## ERAD-associated E3 ubiquitin-protein ligase doa10 (doa10), Schizosaccharomyces pombe

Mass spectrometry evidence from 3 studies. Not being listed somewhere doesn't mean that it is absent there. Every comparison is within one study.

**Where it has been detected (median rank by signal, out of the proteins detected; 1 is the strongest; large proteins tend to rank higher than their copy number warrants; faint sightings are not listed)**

* cultured cells  no. 1600 of 3600 (1 study)

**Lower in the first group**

* phosphate-free medium for 8 h vs before starvation [Schizosaccharomyces pombe whole-cell lysates]: 1.7x
* phosphate-free medium for 12 h vs before starvation [Schizosaccharomyces pombe whole-cell lysates]: 2.3x
* phosphate-free medium for 24 h vs before starvation [Schizosaccharomyces pombe whole-cell lysates]: 3.4x
* phosphate starvation for 12 h vs phosphate-replete medium [culture medium of Schizosaccharomyces pombe cells grown in defined synthetic medium for 12 h]: 1.6x (n=3)